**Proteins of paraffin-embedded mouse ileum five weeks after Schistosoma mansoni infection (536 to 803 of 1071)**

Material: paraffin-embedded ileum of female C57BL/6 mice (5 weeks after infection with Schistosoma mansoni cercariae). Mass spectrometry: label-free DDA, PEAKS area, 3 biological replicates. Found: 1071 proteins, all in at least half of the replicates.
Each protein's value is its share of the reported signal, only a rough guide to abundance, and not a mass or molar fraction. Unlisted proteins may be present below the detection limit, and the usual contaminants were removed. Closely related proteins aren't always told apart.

Dihydrolipoyl dehydrogenase, mitochondrial (Dld): 140 ppm; Immunoglobulin heavy constant gamma 1 (G1m marker) (Ighg1): 140 ppm; Sulfotransferase 1 family member D1 (Sult1d1): 140 ppm; Armet protein (Manf): 140 ppm; Septin (Septin7): 140 ppm; Transmembrane emp24 domain-containing protein 10 (Tmed10): 140 ppm; Acidic leucine-rich nuclear phosphoprotein 32 family member A (Anp32a): 140 ppm; Mitochondrial amidoxime reducing component 2 (Mtarc2): 140 ppm; Myosin light chain 6B (Myl6b): 140 ppm; Pyruvate dehydrogenase E1 component subunit alpha, somatic form, mitochondrial (Pdha1): 140 ppm; Delta(14)-sterol reductase LBR (Lbr): 130 ppm; Mitochondrial carrier 2 (Mtch2): 130 ppm; Sorcin (Sri): 130 ppm; Annexin A1 (Anxa1): 130 ppm; Transmembrane 9 superfamily member 2 (Tm9sf2): 130 ppm.
Dipeptidyl peptidase 4 (Dpp4): 130 ppm; ATP synthase peripheral stalk subunit F6, mitochondrial (Atp5pf): 130 ppm; Heat shock 70 kDa protein 1A (Hspa1a): 130 ppm; Heterogeneous nuclear ribonucleoprotein U-like protein 2 (Hnrnpul2): 130 ppm; 40S ribosomal protein S27 (Rps27): 130 ppm; Glycine--tRNA ligase (Gars1): 130 ppm; Activator of 90 kDa heat shock protein ATPase homolog 1 (Ahsa1): 130 ppm; Succinate--CoA ligase [ADP/GDP-forming] subunit alpha, mitochondrial (Suclg1): 130 ppm; Protein ERGIC-53 (Lman1): 130 ppm; Vigilin (Hdlbp): 130 ppm; Ras GTPase-activating protein-binding protein 1 (G3bp1): 130 ppm; EF hand domain containing 2 (Efhd2): 130 ppm; Mucin-13 (Muc13): 130 ppm; Cytochrome b-c1 complex subunit 9 (Uqcr10): 130 ppm; Aldo-keto reductase family 1 member B1 (Akr1b1): 120 ppm.
C-1-tetrahydrofolate synthase, cytoplasmic (Mthfd1): 120 ppm; Coatomer subunit beta' (Copb2): 120 ppm; Collagen alpha-4(VI) chain (Col6a4): 120 ppm; Phosphatidylinositol-binding clathrin assembly protein (Picalm): 120 ppm; Serine and arginine-rich splicing factor 7 (Srsf7): 120 ppm; ATP-dependent 6-phosphofructokinase, platelet type (Pfkp): 120 ppm; Ras-related protein R-Ras (Rras): 120 ppm, found in 2 of 3; Tubulin alpha-4A chain (Tuba4a): 120 ppm; Aspartate--tRNA ligase, cytoplasmic (Dars1): 120 ppm; Unconventional myosin-Ic (Myo1c): 120 ppm; Eukaryotic translation initiation factor 3 subunit A (Eif3a): 120 ppm; Serpin H1 (Serpinh1): 120 ppm; Cell surface A33 antigen (Gpa33): 120 ppm; Puromycin-sensitive aminopeptidase (Npepps): 120 ppm; Protein phosphatase 1 regulatory subunit 12B (Ppp1r12b): 120 ppm.
Coatomer subunit beta (Copb1): 120 ppm; ATP synthase F(0) complex subunit k, mitochondrial (Atp5mk): 110 ppm; NADH dehydrogenase [ubiquinone] 1 alpha subcomplex subunit 13 (Ndufa13): 110 ppm; Elongation factor 1-delta (Eef1d): 110 ppm; Medium-chain specific acyl-CoA dehydrogenase, mitochondrial (Acadm): 110 ppm; Arginine--tRNA ligase, cytoplasmic (Rars1): 110 ppm; Carboxylesterase 1C (Ces1c): 110 ppm; Serine (or cysteine) peptidase inhibitor clade A member 3K (Serpina3k): 110 ppm; Peroxiredoxin 4 (Prdx4): 110 ppm; Eukaryotic translation initiation factor 2 subunit 1 (Eif2s1): 110 ppm, found in 2 of 3; Creatine kinase M-type (Ckm): 110 ppm; Eukaryotic translation initiation factor 2 subunit 2 (Eif2s2): 110 ppm; H-2 class II histocompatibility antigen, A-U alpha chain (H2-Aa): 110 ppm; Alpha-actinin-1 (Actn1): 110 ppm; Ran-specific GTPase-activating protein (Ranbp1): 110 ppm.
Proteasome subunit alpha type-7 (Psma7): 110 ppm; Proteasome subunit alpha type-6 (Psma6): 110 ppm; Galectin (Lgals3): 100 ppm; Meprin A subunit beta (Mep1b): 100 ppm; Succinate--CoA ligase [ADP-forming] subunit beta, mitochondrial (Sucla2): 100 ppm; Eukaryotic translation initiation factor 3 subunit L (Eif3l): 100 ppm; Transthyretin (Ttr): 100 ppm; Alpha-parvin (Parva): 99 ppm; Glucose-6-phosphate 1-dehydrogenase X (G6pdx): 99 ppm; Peroxisomal multifunctional enzyme type 2 (Hsd17b4): 99 ppm; Heat shock 105kDa/110kDa protein 1 (Hsph1): 98 ppm; Guanine nucleotide-binding protein subunit gamma (Gng12): 98 ppm; Nidogen-1 (Nid1): 97 ppm; Sarcolemma associated protein (Slmap): 96 ppm; Aminoacylase-1 (Acy1): 96 ppm, found in 2 of 3.
UTP--glucose-1-phosphate uridylyltransferase (Ugp2): 96 ppm; Small nuclear ribonucleoprotein Sm D3 (Snrpd3): 95 ppm; NADH dehydrogenase [ubiquinone] 1 alpha subcomplex subunit 9 mitochondrial (Ndufa9): 94 ppm; Alpha-1-antitrypsin 1-4 (Serpina1d): 94 ppm; Apolipoprotein A-IV (Apoa4): 93 ppm; Heterogeneous nuclear ribonucleoprotein A0 (Hnrnpa0): 91 ppm; Calcium uniporter protein, mitochondrial (Mcu): 91 ppm; Protein transport protein Sec31A (Sec31a): 91 ppm; Junction plakoglobin (Jup): 91 ppm; Endoplasmic reticulum resident protein 44 (Erp44): 90 ppm; 26S proteasome non-ATPase regulatory subunit 2 (Psmd2): 90 ppm; Obg-like ATPase 1 (Ola1): 90 ppm; Translocon-associated protein subunit alpha (Ssr1): 90 ppm; 3-ketoacyl-CoA thiolase A, peroxisomal (Acaa1a): 89 ppm; Endoplasmic reticulum resident protein 29 (Erp29): 89 ppm.
Polyadenylate-binding protein 1 (Pabpc1): 89 ppm; Triokinase/FMN cyclase (Tkfc): 88 ppm; Large ribosomal subunit protein eL42 (Rpl36a): 88 ppm; Rho GTPase-activating protein 1 (Arhgap1): 86 ppm; Leiomodin-1 (Lmod1): 86 ppm; Estradiol 17-beta-dehydrogenase 11 (Hsd17b11): 85 ppm; Amine oxidase [copper-containing] 3 (Aoc3): 85 ppm; Delta-1-pyrroline-5-carboxylate synthase (Aldh18a1): 84 ppm; Serine/threonine-protein phosphatase 2A catalytic subunit alpha isoform (Ppp2ca): 84 ppm; Sorbitol dehydrogenase (Sord): 83 ppm; NADH dehydrogenase [ubiquinone] 1 alpha subcomplex subunit 10, mitochondrial (Ndufa10): 82 ppm; Lysine--tRNA ligase (Kars1): 82 ppm; Eukaryotic translation initiation factor 3 subunit G (Eif3g): 81 ppm; Laminin subunit beta-1 (Lamb1): 81 ppm; Glutathione peroxidase (Gpx2): 81 ppm.
ubiquitinyl hydrolase 1 (Otub1): 81 ppm; Superoxide dismutase [Mn], mitochondrial (Sod2): 81 ppm; Deoxynucleoside triphosphate triphosphohydrolase SAMHD1 (Samhd1): 80 ppm; Programmed cell death 6-interacting protein (Pdcd6ip): 80 ppm; NADH dehydrogenase [ubiquinone] 1 beta subcomplex subunit 10 (Ndufb10): 79 ppm; 6-phosphogluconolactonase (Pgls): 78 ppm; RNA-binding protein Luc7-like (Luc7l2): 77 ppm; Four and a half LIM domains protein 1 (Fhl1): 77 ppm, found in 2 of 3; 3'(2'),5'-bisphosphate nucleotidase 1 (Bpnt1): 77 ppm; Mitogen-activated protein kinase 1 (Mapk1): 76 ppm; RNA-binding protein 3 (Rbm3): 75 ppm; Ribonuclease inhibitor (Rnh1): 75 ppm; Isocitrate dehydrogenase [NAD] subunit gamma 1, mitochondrial (Idh3g): 75 ppm; Reticulon-4 (Rtn4): 75 ppm; Phosphatidylinositol transfer protein alpha isoform (Pitpna): 75 ppm.
Myeloid-associated differentiation marker (Myadm): 74 ppm; Large ribosomal subunit protein eL38 (Rpl38): 74 ppm; Thioredoxin domain-containing protein 17 (Txndc17): 74 ppm; Dipeptidase 1 (Dpep1): 74 ppm; dynamin GTPase (Dnm2): 74 ppm; Synaptopodin 2 (Synpo2): 73 ppm; Heat shock-related 70 kDa protein 2 (Hspa2): 73 ppm; Stress-induced-phosphoprotein 1 (Stip1): 73 ppm; Angiogenin-4 (Ang4): 72 ppm; Regulator of nonsense transcripts 1 (Upf1): 72 ppm, found in 2 of 3; small monomeric GTPase (Rab1b): 72 ppm; Bifunctional glutamate/proline--tRNA ligase (Eprs1): 72 ppm; Tricarboxylate transport protein, mitochondrial (Slc25a1): 72 ppm; MICOS complex subunit Mic60 (Immt): 71 ppm, found in 2 of 3; Cystathionine gamma-lyase (Cth): 70 ppm.
Thioredoxin reductase 1, cytoplasmic (Txnrd1): 69 ppm; Annexin A7 (Anxa7): 68 ppm; Histone-binding protein RBBP4 (Rbbp4): 68 ppm; Signal peptidase complex catalytic subunit SEC11C (Sec11c): 68 ppm; Short-chain specific acyl-CoA dehydrogenase, mitochondrial (Acads): 68 ppm; NADH dehydrogenase [ubiquinone] flavoprotein 2, mitochondrial (Ndufv2): 68 ppm; 26S proteasome regulatory subunit 4 (Psmc1): 67 ppm; Membrane-associated progesterone receptor component 1 (Pgrmc1): 67 ppm, found in 2 of 3; Proteasome subunit beta type-2 (Psmb2): 66 ppm; Phosphopentomutase (Pgm2): 66 ppm; Ras suppressor protein 1 (Rsu1): 66 ppm, found in 2 of 3; Argininosuccinate synthase (Ass1): 65 ppm; Carboxylesterase 1D (Ces1d): 65 ppm; RNA binding motif protein, X-linked-like-1 (Rbmxl1): 65 ppm; Desmoplakin (Dsp): 65 ppm.
Laminin subunit alpha-4 (Lama4): 64 ppm; Cytochrome P450 3A13 (Cyp3a13): 64 ppm; Leucine-rich PPR motif-containing protein, mitochondrial (Lrpprc): 64 ppm; Clathrin light chain A (Clta): 64 ppm; UDP-glucuronosyltransferase (Ugt2b34): 63 ppm, found in 2 of 3; 26S proteasome non-ATPase regulatory subunit 3 (Psmd3): 63 ppm; Calpain small subunit 1 (Capns1): 62 ppm, found in 2 of 3; NADH dehydrogenase [ubiquinone] iron-sulfur protein 5 (Ndufs5): 62 ppm; Fibrinogen gamma chain (Fgg): 62 ppm; Extended synaptotagmin-1 (Esyt1): 61 ppm; Capping actin protein gelsolin like (Capg): 61 ppm; Cullin-associated NEDD8-dissociated protein 1 (Cand1): 61 ppm; Alpha-1-antitrypsin 1-3 (Serpina1c): 60 ppm; S-phase kinase-associated protein 1 (Skp1): 60 ppm; Succinate--CoA ligase [GDP-forming] subunit beta, mitochondrial (Suclg2): 60 ppm.
Ras GTPase-activating-like protein IQGAP2 (Iqgap2): 60 ppm; Medium-chain acyl-CoA ligase ACSF2, mitochondrial (Acsf2): 59 ppm; Polymeric immunoglobulin receptor (Pigr): 59 ppm, found in 2 of 3; Very long-chain specific acyl-CoA dehydrogenase mitochondrial (Acadvl): 59 ppm; Vasodilator-stimulated phosphoprotein (Vasp): 59 ppm, found in 2 of 3; Amino acid transporter heavy chain SLC3A2 (Slc3a2): 59 ppm; Alanine--tRNA ligase, cytoplasmic (Aars1): 59 ppm, found in 2 of 3; RNA helicase (Dhx15): 58 ppm, found in 2 of 3; NADH dehydrogenase [ubiquinone] flavoprotein 1, mitochondrial (Ndufv1): 58 ppm; lactoylglutathione lyase (Glo1): 58 ppm, found in 2 of 3; Enoyl-CoA hydratase, mitochondrial (Echs1): 58 ppm; Aflatoxin B1 aldehyde reductase member 2 (Akr7a2): 58 ppm; Eukaryotic translation initiation factor 6 (Eif6): 58 ppm; Ester hydrolase C11orf54 homolog (Q91V76): 58 ppm, found in 2 of 3; Mitotic interactor and substrate of PLK1 (Misp): 58 ppm.
Peptidyl-prolyl cis-trans isomerase FKBP4 (Fkbp4): 58 ppm; N-acetylneuraminate-9-phosphate synthase (Nans): 57 ppm; Heterogeneous nuclear ribonucleoprotein R (Hnrnpr): 57 ppm; EH domain-containing protein 4 (Ehd4): 57 ppm; Protein phosphatase 1 regulatory subunit 1B (Ppp1r1b): 57 ppm; Pyruvate kinase (Pklr): 57 ppm; Septin-2 (Septin2): 57 ppm; Erythrocyte membrane protein band 4.1 like 3 (Epb41l3): 56 ppm; Malectin (Mlec): 56 ppm; ATP-binding cassette sub-family D member 3 (Abcd3): 56 ppm; Unconventional myosin-VI (Myo6): 56 ppm, found in 2 of 3; KH-type splicing regulatory protein (Khsrp): 55 ppm; Myb-binding protein 1A (Mybbp1a): 55 ppm, found in 2 of 3; ADP-ribosylation factor 5 (Arf5): 55 ppm; CD9 antigen (Cd9): 55 ppm.
40S ribosomal protein S24 (Rps24): 54 ppm; Pyruvate dehydrogenase E1 component subunit beta, mitochondrial (Pdhb): 54 ppm; Scaffold protein ILK (Ilk): 54 ppm; Vesicle-associated membrane protein-associated protein A (Vapa): 53 ppm; Cytochrome b-c1 complex subunit 8 (Uqcrq): 53 ppm; 26S proteasome regulatory subunit 8 (Psmc5): 53 ppm; Synaptic vesicle membrane protein VAT-1 homolog (Vat1): 53 ppm; Caspase-1 (Casp1): 52 ppm; Proteasome subunit alpha 1 (Psma1): 52 ppm; Erlin-2 (Erlin2): 52 ppm; Proteasome subunit beta (Psmb8): 52 ppm; Glycerol-3-phosphate dehydrogenase, mitochondrial (Gpd2): 51 ppm; Choline dehydrogenase, mitochondrial (Chdh): 51 ppm; Isocitrate dehydrogenase (Idh3b): 51 ppm, found in 2 of 3; Chromobox protein homolog 3 (Cbx3): 51 ppm, found in 2 of 3.
Peptidyl-prolyl cis-trans isomerase FKBP2 (Fkbp2): 50 ppm; Hepatoma-derived growth factor (Hdgf): 50 ppm; NADH dehydrogenase [ubiquinone] 1 subunit C2 (Ndufc2): 50 ppm, found in 2 of 3; Collagen alpha-1(III) chain (Col3a1): 50 ppm, found in 2 of 3; 26S proteasome non-ATPase regulatory subunit 12 (Psmd12): 50 ppm; Phosphatidylinositol-3-phosphatase SAC1 (Sacm1l): 49 ppm; Immunoglobulin J chain (Jchain): 49 ppm; Myosin XVB (Myo15b): 49 ppm; E2 ubiquitin-conjugating enzyme (Ube2k): 49 ppm; Complement component 1 Q subcomponent-binding protein, mitochondrial (C1qbp): 49 ppm; Threonine--tRNA ligase 1, cytoplasmic (Tars1): 49 ppm; Fused in sarcoma (Fus): 49 ppm, found in 2 of 3; AP-2 complex subunit mu (Ap2m1): 48 ppm; Apolipoprotein C-I (Apoc1): 48 ppm; RNA transcription, translation and transport factor protein (RTRAF): 48 ppm, found in 2 of 3.
Integrin alpha-5 (Itga5): 48 ppm; Matrin-3 (Matr3): 48 ppm; Non-selective voltage-gated ion channel VDAC3 (Vdac3): 48 ppm; Aspartate aminotransferase, cytoplasmic (Got1): 47 ppm; Desmoglein-2 (Dsg2): 47 ppm; Cytosolic acyl coenzyme A thioester hydrolase (Acot7): 46 ppm; Glycerol-3-phosphate dehydrogenase (Gpd1): 46 ppm; Heterochromatin protein 1-binding protein 3 (Hp1bp3): 46 ppm, found in 2 of 3; Lupus La protein homolog (Ssb): 46 ppm; Centromere protein V (Cenpv): 45 ppm; Cytosolic 10-formyltetrahydrofolate dehydrogenase (Aldh1l1): 45 ppm; Tapasin (Tapbp): 45 ppm; Elastin (Eln): 45 ppm, found in 2 of 3; Histone deacetylase 1 (Hdac1): 45 ppm; Fibulin-5 (Fbln5): 45 ppm.
D-beta-hydroxybutyrate dehydrogenase, mitochondrial (Bdh1): 45 ppm; Glutaredoxin-1 (Glrx): 44 ppm, found in 2 of 3; Copine-3 (Cpne3): 44 ppm, found in 2 of 3; Stomatin-like protein 2, mitochondrial (Stoml2): 44 ppm; BTB/POZ domain-containing protein KCTD12 (Kctd12): 44 ppm; NSFL1 cofactor p47 (Nsfl1c): 44 ppm; ELAV-like protein 1 (Elavl1): 43 ppm; Heat shock protein beta-6 (Hspb6): 43 ppm; Protein transport protein SEC23 (Sec23a): 43 ppm; Coatomer subunit zeta-1 (Copz1): 43 ppm; Serrate RNA effector molecule homolog (Srrt): 43 ppm; Coatomer subunit gamma-1 (Copg1): 43 ppm; cAMP-dependent protein kinase type II-alpha regulatory subunit (Prkar2a): 43 ppm, found in 2 of 3; Solute carrier family 12 member 2 (Slc12a2): 43 ppm; Transmembrane p24 trafficking protein 2 (Tmed2): 43 ppm, found in 2 of 3.
Ras-related protein Rab-8A (Rab8a): 42 ppm; Proteasome subunit beta type-6 (Psmb6): 42 ppm, found in 2 of 3; Mitochondrial fission 1 protein (Fis1): 42 ppm; Prostaglandin E synthase 3 (Ptges3): 42 ppm; Serine/threonine-protein phosphatase PP1-beta catalytic subunit (Ppp1cb): 42 ppm; UDP-glucuronosyltransferase 1A7 (Ugt1a7): 41 ppm; Microfibril-associated glycoprotein 4 (Mfap4): 41 ppm; Reticulon-3 (Rtn3): 41 ppm, found in 2 of 3; Cytoskeleton-associated protein 4 (Ckap4): 41 ppm; NADH dehydrogenase [ubiquinone] iron-sulfur protein 4, mitochondrial (Ndufs4): 41 ppm; Tumor protein D54 (Tpd52l2): 41 ppm; DNA topoisomerase 2-beta (Top2b): 41 ppm; Apoptosis-inducing factor 1, mitochondrial (Aifm1): 41 ppm.